Title: papss1 – 3'-phosphoadenosine 5'-phosphosulfate synthase 1 in Danio rerio [B3DJF3]

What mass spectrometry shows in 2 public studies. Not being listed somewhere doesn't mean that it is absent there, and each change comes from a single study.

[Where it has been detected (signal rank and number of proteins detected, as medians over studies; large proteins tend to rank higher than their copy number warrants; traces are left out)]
  larval trunk — rank 2000 of 5700 (1 study)
  PAC2 cells — rank 2200 of 6400 (1 study)

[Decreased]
  zebrafish PAC2 embryonic cell line cultured cells | day 14 (stationary phase) vs day 8 (exponential phase) | 1.9-fold (n=4)
  zebrafish PAC2 embryonic cell line cultured cells | day 28 (late stationary phase) vs day 4 (early exponential phase) | 2.1-fold (n=3)
  zebrafish PAC2 embryonic cell line cultured cells | day 18 (early stationary phase) vs day 7 (mid-exponential phase) | 1.9-fold (n=3)